UV irradiation of Halobacterium salinarum NRC-1 cell envelope extracts in basal salt solution

Purified cell envelopes of the halophilic archaeon Halobacterium salinarum NRC-1 were held for 65 hours in basal salt solution and then either exposed to a xenon solar-simulator lamp (28.2 kJ/m2 of UV) or kept unirradiated. Because these are non-living extracts, differences reflect chemical damage to proteins and how readily their peptides are recovered and detected, not changes in gene expression. The experiment models how protein biosignatures from dead halophiles might survive UV exposure in surface brines.

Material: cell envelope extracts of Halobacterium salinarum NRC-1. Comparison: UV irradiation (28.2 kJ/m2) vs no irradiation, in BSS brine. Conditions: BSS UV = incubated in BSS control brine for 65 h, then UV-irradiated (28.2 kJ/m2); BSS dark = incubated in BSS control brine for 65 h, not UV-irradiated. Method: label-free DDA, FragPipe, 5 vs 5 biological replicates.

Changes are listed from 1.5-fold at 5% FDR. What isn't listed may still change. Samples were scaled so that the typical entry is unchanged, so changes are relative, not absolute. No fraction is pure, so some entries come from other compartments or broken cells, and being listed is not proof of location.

Of 289 proteins compared, 31 were higher and 30 lower in “BSS UV” than in “BSS dark”.

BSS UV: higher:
VanZ family protein (VNG_0080H): 15×, 5/5 agree; Uncharacterized protein (VNG_2246H): 4.8×, 5/5 agree; GufA family transport protein (Probablesubstrate zinc) (gufA): 3.2×, 5/5 agree; Lycopene elongase/hydratase (lye): 3.1×, 3/3 agree; PsiE domain protein (VNG_2535H): 3.1×, 5/5 agree; Major facilitator superfamily transport protein (VNG_1687C): 3.1×, 5/5 agree; Putative archaetidylserine decarboxylase proenzyme (asd): 3×, 4/4 agree; UPF0104 family protein (VNG_0197C): 2.9×, 5/5 agree; Archaeosortase A (cyo): 2.8×, 5/5 agree; Flagellin B3 (flaB3): 2.2×, 5/5 agree; Flagellin B2 (flaB2): 2×, 5/5 agree; Bisanhydrobacterioruberin hydratase (cruF): 1.9×, 5/5 agree; Major facilitator superfamily transport protein (VNG_0188H): 1.9×, 5/5 agree; Bacterioopsin-associated protein (bap): 1.9×, 5/5 agree.
TRK potassium uptake system protein (trkH2): 1.9×, 5/5 agree; F420H2:quinone oxidoreductase chain M (nuoM): 1.9×, 5/5 agree; Sn-glycerol-3-phosphate transport system permease (ugpE): 1.8×, 5/5 agree; Phosphate transport system permease protein PstA (pstA2): 1.8×, 5/5 agree; NADH dehydrogenase/oxidoreductase (ndhG2): 1.8×, 5/5 agree; PrsW family protein (VNG_2625C): 1.8×, 5/5 agree; O-antigen ligase (VNG_0057H): 1.8×, 5/5 agree; Preprotein translocase subunit SecG (secG): 1.7×, 5/5 agree; Uncharacterized protein (VNG_0130H): 1.7×, 5/5 agree; DMT superfamily transport protein (VNG_6293C): 1.6×, 5/5 agree; Arsenite transport protein (arsB): 1.6×, 5/5 agree; Uncharacterized protein (VNG_2329C): 1.5×, 5/5 agree; Uncharacterized protein (VNG_2380H): 1.5×, 5/5 agree; DNA damage-inducible protein (dip1): 1.5×, 5/5 agree.
Abi/CAAX domain protein (VNG_1993H): 1.5×, 5/5 agree.

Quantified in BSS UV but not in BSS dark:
Phosphate transporter (phoT3): 5/5 replicates; Uncharacterized protein (VNG_1664H): 5/5 replicates.

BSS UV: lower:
TRK potassium uptake system protein (trkH3): 8.9×, 5/5 agree; Arginine/ornithine antiporter ArcD (arcD): 6.5×, 5/5 agree; Cox-type terminal oxidase subunit III (coxC): 3.4×, 5/5 agree; ABC-type transport system permease protein(Probable substrate dipeptide/oligopeptide) (appC): 2.8×, 5/5 agree; AlkP-core domain protein (VNG_1056C): 2.4×, 5/5 agree; Na+/H+ antiporter (nhaC2): 2.4×, 5/5 agree; Halocyanin HcpD (hcpD): 2.4×, 5/5 agree; DUF1628 domain protein (VNG_2179H): 2.1×, 5/5 agree; Sensory rhodopsin-2 (sop2): 2.1×, 5/5 agree; Uncharacterized protein (VNG_2613H): 2×, 5/5 agree; Vng6208c (VNG_6208C): 1.9×, 5/5 agree; ABC-type transport system permease protein (VNG_1894C): 1.9×, 5/5 agree; DUF649 family protein (VNG_1514H): 1.9×, 4/4 agree; FxsA domain protein (fxsA): 1.9×, 5/5 agree; J domain-containing protein (VNG_1675H): 1.8×, 5/5 agree; Uncharacterized protein (VNG_0463C): 1.8×, 5/5 agree; ABC-type transport system permease protein(Probable substrate cobalt) (cbiQ): 1.7×, 5/5 agree; Secreted glycoprotein (VNG_2678H): 1.7×, 5/5 agree; CARDB domain-containing protein (VNG_1475C): 1.7×, 5/5 agree; Yip1 domain protein (VNG_0244H): 1.7×, 5/5 agree; Uncharacterized protein (VNG_2532H): 1.6×, 5/5 agree; Uncharacterized protein (VNG_0999H): 1.6×, 5/5 agree; DHH/RecJ family phosphoesterase (VNG_0262C): 1.6×, 5/5 agree; ArsR family transcription regulator (VNG_0591C): 1.6×, 5/5 agree; CydA (cydA): 1.6×, 5/5 agree; Sec-independent protein translocase protein TatC (tatC1): 1.6×, 5/5 agree; Secreted glycoprotein (VNG_0992H): 1.6×, 5/5 agree; Homolog to Sec-independent protein translocasesubunit TatA (VNG_0352H): 1.6×, 5/5 agree; Protoheme IX farnesyltransferase (ctaB): 1.5×, 5/5 agree.
TRK potassium uptake system protein (trkH1): 1.5×, 5/5 agree.

Some proteins become more detectable after irradiation, including the carotenoid-pathway enzymes lycopene elongase (Lye) and CruF and flagellins B2 and B3. UV damage may loosen membrane structures and make peptides easier to digest. Among those that fall are the arginine/ornithine antiporter ArcD, the potassium transporter TrkH3, cytochrome oxidase subunit III, halocyanin HcpD and sensory rhodopsin II, consistent with their photodegradation.